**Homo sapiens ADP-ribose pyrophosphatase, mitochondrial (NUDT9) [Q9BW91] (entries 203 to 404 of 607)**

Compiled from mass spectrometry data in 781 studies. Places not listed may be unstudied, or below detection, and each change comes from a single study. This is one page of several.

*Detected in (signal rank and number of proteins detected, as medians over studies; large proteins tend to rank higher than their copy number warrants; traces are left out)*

- IGROV1 cells	rank 2400 of 5200 (1 study)
- left ventricle	rank 2400 of 5000 (5 studies, 1800 to 2700)
- placenta	rank 1700 of 2500 (1 study)
- Caco-2 cells (Homo sapiens with Severe acute respiratory syndrome coronavirus 2)	rank 2400 of 5100 (4 studies, 2000 to 3600)
- internal thoracic artery endothelial cells	rank 1900 of 3000 (1 study)
- MCF-7 cells	rank 2700 of 6400 (19 studies, middle half 2400 to 3400)
- BT-474 cells	rank 2700 of 6100 (3 studies, 1600 to 3200)
- EA.hy926 cells	rank 3000 of 7900 (2 studies, 3000 to 3100)
- lung tumor	rank 2800 of 6600 (3 studies, 1800 to 4600)
- skin tumor	rank 2700 of 6500 (1 study)
- HUVEC-CS cells	rank 2600 of 5900 (1 study)
- liver	rank 2400 of 4900 (13 studies, middle half 2000 to 2800)
- alveolar type 2 epithelial cells	rank 1700 of 2600 (1 study)
- KGN cells	rank 2300 of 4600 (2 studies)
- HepG2 cells	rank 2900 of 7200 (15 studies, middle half 2500 to 3800)
- Capan-2 cells	rank 2000 of 3600 (2 studies, 1400 to 2700)
- 92-1 cells	rank 1900 of 2900 (1 study)
- esophagus	rank 2700 of 6000 (1 study)
- QH cells	rank 2000 of 3500 (1 study)
- DLD-1 cells	rank 2600 of 5600 (6 studies, 2100 to 3600)
- KM12 cells	rank 2600 of 5500 (2 studies, 1100 to 4100)
- JeKo-1 cells	rank 2600 of 5500 (1 study)
- mammary xenograft tumor (Homo sapiens with Mus musculus)	rank 3100 of 8100 (1 study)
- induced neurons	rank 3000 of 7600 (3 studies, 1600 to 4700)
- diffuse intrinsic pontine glioma cells	rank 2100 of 3800 (1 study)
- MD55A3 cells	rank 3100 of 7700 (1 study)
- H4 neuroglioma cells	rank 2100 of 3500 (1 study)
- hepatic progenitor cells	rank 2000 of 3400 (1 study)
- pancreatic tumor	rank 3200 of 8200 (2 studies, 2800 to 3500)
- bone marrow mesenchymal stem cells	rank 2600 of 5500 (2 studies, 1900 to 3300)
- THP-1 macrophages (Homo sapiens with Vaccinia virus)	rank 3000 of 7200 (1 study)
- lung	rank 3300 of 8800 (3 studies, 1800 to 3600)
- KMS-34 cells	rank 2400 of 4700 (1 study)
- hepatic stellate cells	rank 2800 of 6400 (1 study)
- liver sinusoidal endothelial cells	rank 2900 of 6800 (1 study)
- HFF-1 cells	rank 3000 of 7200 (2 studies, 2300 to 3700)
- MOLM-13 cells	rank 2900 of 6600 (2 studies, 1800 to 4000)
- dermal fibroblasts	rank 2700 of 5800 (6 studies, 1800 to 3800)
- ovarian clear cell carcinoma cells	rank 2800 of 6100 (1 study)
- OMM2.5 cells	rank 2100 of 3400 (1 study)
- articular chondrocytes	rank 3000 of 7200 (1 study)
- lung adenocarcinoma cells	rank 3000 of 7100 (2 studies, 1700 to 4300)
- MO3.13 cells	rank 2000 of 3200 (1 study)
- synovial fibroblasts	rank 2300 of 4100 (2 studies, 1000 to 3500)
- HEK293A cells	rank 2400 of 4400 (1 study)
- glioblastoma tumor	rank 2000 of 3100 (1 study)
- 1321N1 cells	rank 3700 of 11000 (1 study)
- MEL202 R625G-DEG cells	rank 3200 of 7900 (1 study)
- glioma stem cells	rank 3300 of 8500 (2 studies, 3200 to 3400)
- ERα-CALUX cells	rank 2500 of 4700 (1 study)
- intestinal organoid monolayers (Homo sapiens with microbial community)	rank 2900 of 6300 (1 study)
- PeTa cells	rank 2200 of 3700 (1 study)
- Huh-7 Lunet cells	rank 1900 of 2700 (1 study)
- muscle-tendon tissue	rank 2000 of 3000 (1 study)
- MDA-MB-231 cells	rank 2700 of 5700 (23 studies, middle half 2200 to 3200)
- neurons	rank 2800 of 5800 (1 study)
- A549-ACE2 cells	rank 2700 of 5700 (3 studies, 1700 to 2800)
- subcutaneous adipose tissue	rank 2500 of 4800 (2 studies, 2100 to 3000)
- tumor	rank 2900 of 6200 (1 study)
- ileum	rank 2200 of 3500 (1 study)
- HD-MB03 cells	rank 2400 of 4300 (2 studies, 2000 to 2800)
- skin organoid epidermis	rank 3100 of 7100 (1 study)
- blastocyst	rank 2800 of 5800 (1 study)
- Calu-3 cells (Homo sapiens with Severe acute respiratory syndrome coronavirus 2)	rank 3200 of 7400 (4 studies, 2100 to 3600)
- endothelial cells	rank 2400 of 4300 (1 study)
- oral squamous cell carcinoma	rank 2500 of 4600 (1 study)
- U251 cells	rank 3000 of 6600 (2 studies, 2600 to 3400)
- exocrine pancreas parenchyma	rank 2800 of 5900 (1 study)
- N/TERT keratinocytes	rank 2500 of 4700 (1 study)
- HPAF-II cells	rank 2600 of 4900 (1 study)
- HCT116 cells	rank 2900 of 6000 (21 studies, middle half 2500 to 3300)
- A431 cells	rank 2900 of 6200 (2 studies, 2300 to 3600)
- retinal pigment epithelium	rank 3100 of 7100 (1 study)
- patient-derived tumoroids	rank 3000 of 6600 (1 study)
- 22Rv1 cells	rank 2700 of 5200 (7 studies, 1300 to 4100)
- SK-N-BE(2) cells	rank 3000 of 6600 (2 studies, 2900 to 3100)
- VCaP cells	rank 2900 of 6300 (2 studies, 2500 to 3400)
- GAMG cells	rank 3100 of 7000 (2 studies)
- dorsolateral prefrontal cortex	rank 2000 of 2800 (1 study)
- RPTEC/TERT1 cells	rank 2100 of 3300 (2 studies, 1700 to 2600)
- U1 cells (Homo sapiens with Human immunodeficiency virus 1)	rank 3000 of 6400 (1 study)
- PLB-985 cells	rank 2900 of 5900 (1 study)
- KM12L4a cells	rank 2800 of 5600 (1 study)
- lung microvascular endothelial cells	rank 2500 of 4600 (1 study)
- Huh7 cells (Homo sapiens with SARS coronavirus)	rank 3000 of 6500 (1 study)
- ME-1 cells	rank 2800 of 5800 (1 study)
- HLE-B3 cells	rank 2600 of 4600 (1 study)
- double-positive cells	rank 2800 of 5800 (1 study)
- MCF10A cells	rank 3200 of 7300 (4 studies, 2700 to 4200)
- gastric cancer cell lines	rank 3200 of 7500 (1 study)
- temporal artery	rank 2400 of 4200 (1 study)
- umbilical vein endothelial cells	rank 2900 of 5900 (3 studies, 1900 to 3400)
- OVCAR-8 cells	rank 3000 of 6300 (2 studies, 2400 to 3600)
- middle temporal gyrus	rank 2200 of 3200 (1 study)
- bone marrow plasma cells	rank 2700 of 4900 (2 studies, 1700 to 3600)
- sensorimotor cortex	rank 2100 of 3200 (1 study)
- myoblasts	rank 2200 of 3400 (1 study)
- Mast97 cells	rank 3500 of 8700 (1 study)
- BT40 cells	rank 2600 of 4600 (1 study)
- HPNE cells	rank 2700 of 4900 (1 study)
- cultured cancer cells	rank 3500 of 8300 (1 study)
- MIA PaCa-2 cells	rank 3000 of 6100 (8 studies, middle half 2700 to 3400)
- HaCaT cells	rank 3200 of 7100 (4 studies, 2600 to 3600)
- RERF-LC-KJ cells	rank 2200 of 3300 (1 study)
- PL-21 cells	rank 2900 of 5700 (1 study)
- K562 cells	rank 3000 of 6200 (19 studies, middle half 2200 to 3600)
- SaOS-2 cells	rank 2800 of 5400 (2 studies, 2300 to 3300)
- EOL-1 cells	rank 2900 of 5900 (1 study)
- skeletal muscle myotubes	rank 2200 of 3400 (2 studies, 2000 to 2400)
- HEK293T cells	rank 3000 of 6000 (30 studies, middle half 2100 to 3400)
- colorectal tumor	rank 3200 of 7000 (2 studies, 2800 to 3700)
- monocyte-derived macrophages	rank 2900 of 5700 (6 studies, 2000 to 3500)
- HUVEC	rank 3300 of 7500 (4 studies, 2000 to 4200)
- TT cells	rank 3500 of 8100 (1 study)
- PANC-1 cells	rank 3300 of 7200 (4 studies, 2900 to 3700)
- HEK293 cells	rank 3200 of 7000 (33 studies, middle half 2800 to 3800)
- OE19 cells	rank 2200 of 3200 (1 study)
- cerebral cortex	rank 3000 of 6200 (2 studies, 2800 to 3300)
- limbal epithelial stem cells	rank 2500 of 4100 (1 study)
- RPMI-8226 cells	rank 3100 of 6200 (2 studies, 2600 to 3500)
- colon mucosa	rank 2600 of 4600 (2 studies, 2300 to 3000)
- SK-MEL-239 cells	rank 2700 of 4700 (1 study)
- lymphoma cell lines	rank 3700 of 9100 (1 study)
- SW1990 cells	rank 3300 of 7000 (1 study)
- NCI-H292 cells	rank 3000 of 6000 (1 study)
- SH-SY5Y cells	rank 3400 of 7500 (12 studies, middle half 3200 to 3500)
- OE33 cells	rank 2600 of 4600 (2 studies, 2600 to 2700)
- urothelial tumor cells	rank 2400 of 3700 (1 study)
- hippocampal graft (Homo sapiens with Mus musculus)	rank 3400 of 7600 (1 study)
- RH36 cells	rank 2600 of 4300 (1 study)
- TEX cells	rank 3200 of 6800 (1 study)
- U-937 cells	rank 3200 of 6400 (3 studies, 3100 to 3700)
- myoblasts (Homo sapiens with Zika virus)	rank 2300 of 3300 (1 study)
- HBEC3-KT cells	rank 2700 of 4600 (1 study)
- lentoid bodies	rank 3700 of 8700 (1 study)
- MM.1S cells	rank 3000 of 5900 (7 studies, 2100 to 4200)
- SCaBER cells	rank 2900 of 5400 (1 study)
- OVCAR-3 cells	rank 3700 of 8700 (2 studies, 3100 to 4300)
- SKM-1 cells	rank 3100 of 6000 (1 study)
- jejunal enteroids	rank 3300 of 6700 (1 study)
- Huh7 cells (Homo sapiens with MERS coronavirus)	rank 3300 of 6900 (1 study)
- OCI-AML3 cells	rank 2900 of 5200 (2 studies, 2300 to 3500)
- SUM159PT cells	rank 3100 of 6000 (4 studies, 2300 to 4000)
- adrenal gland	rank 3300 of 6900 (2 studies, 3000 to 3700)
- MDA-MB-468 cells	rank 3800 of 8800 (2 studies, 3600 to 3900)
- LS174T cells	rank 3100 of 6000 (1 study)
- BJ-5ta cells	rank 3200 of 6400 (1 study)
- kidney	rank 2700 of 4500 (3 studies, 1100 to 3200)
- Calu-3 cells	rank 3500 of 7400 (2 studies)
- PEO1 cells	rank 3200 of 6300 (1 study)
- granulosa cells	rank 2600 of 4000 (4 studies, 1600 to 3100)
- AsPC-1 cells	rank 3000 of 5300 (2 studies, 2500 to 3400)
- colon cancer cells	rank 3200 of 6100 (1 study)
- osteosarcoma cells	rank 3400 of 7100 (1 study)
- urothelial tumoroids	rank 2500 of 3800 (1 study)
- A549 cells (Homo sapiens with Human adenovirus C serotype 5)	rank 3000 of 5600 (1 study)
- bone marrow mesenchymal stromal cells	rank 3100 of 5800 (1 study)
- organotypic epidermis	rank 3300 of 6700 (1 study)
- SD-1 cells	rank 3100 of 5700 (1 study)
- trophoblast stem cells	rank 2900 of 5200 (2 studies, 2300 to 3500)
- DKFZ-BT66 cells	rank 3100 of 5700 (1 study)
- PC-3 cells	rank 3400 of 7000 (6 studies, 1100 to 4200)
- iPSC-derived neurons	rank 3400 of 6900 (5 studies, 1800 to 5100)
- KURAMOCHI cells	rank 2900 of 5100 (1 study)
- bone marrow mesenchymal progenitor cells	rank 2400 of 3500 (1 study)
- DKFZ-BT40 cells	rank 3100 of 5600 (1 study)
- HAP1 cells	rank 3400 of 7100 (10 studies, middle half 3100 to 4200)
- IMR-90 cells	rank 3500 of 7500 (1 study)
- THP-1 cells	rank 3200 of 5900 (10 studies, middle half 2600 to 3400)
- HMC3 cells	rank 3700 of 8100 (2 studies, 3200 to 4200)
- trophectoderm-like cells	rank 3800 of 8600 (1 study)
- iPSC-derived astrocytes	rank 3400 of 6900 (3 studies, 3200 to 3700)
- ARPE-19 cells	rank 3400 of 6600 (2 studies, 2800 to 3900)
- T-ALL cells	rank 3600 of 7500 (1 study)
- LP-1 cells	rank 3700 of 8100 (1 study)
- neural progenitor cells	rank 3500 of 7300 (3 studies, 3000 to 4300)
- CHME3 cells	rank 2600 of 3800 (1 study)
- H1299 cells	rank 3600 of 7500 (2 studies)
- THP-1 macrophages	rank 3100 of 5600 (3 studies, 2900 to 3300)
- cancer-associated fibroblasts	rank 3400 of 6700 (2 studies, 2500 to 4300)
- A1847 cells	rank 2800 of 4400 (1 study)
- LPS141 cells	rank 3400 of 6600 (1 study)
- hippocampus	rank 2700 of 4200 (3 studies, 2600 to 3400)
- MM6 cells	rank 3200 of 5900 (1 study)
- dermal microvascular endothelial cells	rank 3400 of 6700 (2 studies, 2100 to 4800)
- NALM-6 cells	rank 3800 of 8100 (1 study)
- HaCaT cells (Homo sapiens with Human alphaherpesvirus 1)	rank 3200 of 5800 (1 study)
- HEK293 Flp-In cells	rank 3900 of 8400 (1 study)
- enteroids	rank 3400 of 6300 (1 study)
- cervical squamous cell carcinoma cells	rank 3400 of 6300 (1 study)
- SK-N-SH cells (Homo sapiens with Severe acute respiratory syndrome coronavirus 2)	rank 2900 of 4600 (1 study)
- iPSC-derived cardiac cells	rank 3500 of 6800 (1 study)
- SEM cells	rank 3900 of 8100 (1 study)
- HSMM-C3 cells	rank 2800 of 4100 (1 study)
- right atrial appendage	rank 2700 of 3900 (1 study)
- giant cell tumor of bone cells	rank 3600 of 7000 (1 study)
- dermal lymphatic endothelial cells	rank 2900 of 4600 (1 study)
- SIG-M5 cells	rank 3300 of 5800 (1 study)
- midbrain organoids	rank 3400 of 6300 (1 study)
- tonsil	rank 3100 of 5000 (1 study)
- SW480 cells	rank 3800 of 7400 (6 studies, 3100 to 5100)
- cardiac fibroblasts	rank 2700 of 3900 (1 study)